Title: TCA cycle intermediates and related acids in plasma of sedentary adult female F344 rats

Blood plasma was taken from adult female Fischer 344 rats that served as sedentary controls in an 8-week treadmill endurance-training study. The controls were placed on a stationary treadmill on the same daily schedule as the trained rats. A targeted GC-MS panel quantified tricarboxylic acid (TCA) cycle intermediates and linked metabolites such as lactate, glutamate, aspartate and 2-hydroxyglutarate.

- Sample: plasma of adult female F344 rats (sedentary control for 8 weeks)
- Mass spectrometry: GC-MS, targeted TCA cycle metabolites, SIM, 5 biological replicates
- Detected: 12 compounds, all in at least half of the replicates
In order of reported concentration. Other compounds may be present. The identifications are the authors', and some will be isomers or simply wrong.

Rank	Compound
1	Lactic acid
2	Citric acid
3	Glutamic acid
4	2-Oxoglutaric acid
5	Malic acid
6	Succinic acid
7	Fumaric acid
8	Isocitric acid
9	cis-Aconitic acid
10	Aspartic acid
11	2-Hydroxyglutaric acid
12	Oxaloacetic acid

Lactate is by far the most concentrated of the targeted compounds, as expected for circulating blood, where it is continuously exported by muscle and red cells. Citrate ranks well above the other TCA intermediates, consistent with its relatively high plasma levels. Oxaloacetate is lowest, which is expected because it is chemically unstable and scarce in circulation.